## I79_021990 (Elongation factor 1-gamma), Cricetulus griseus

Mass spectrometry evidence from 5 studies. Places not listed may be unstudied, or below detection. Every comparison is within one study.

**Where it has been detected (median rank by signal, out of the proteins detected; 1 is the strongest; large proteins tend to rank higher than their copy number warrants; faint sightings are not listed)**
- CHO-K1 cells; rank 760 of 4400 (3 studies, 48 to 1500)
- CHO-K1GS cells; rank 2000 of 4700 (1 study)

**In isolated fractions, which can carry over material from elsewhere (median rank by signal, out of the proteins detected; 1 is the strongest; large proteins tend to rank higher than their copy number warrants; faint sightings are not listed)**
- CHO cells, culture medium; rank 120 of 1400 (1 study)
- CHO cells, subcellular fractions pooled; rank 770 of 4600 (1 study)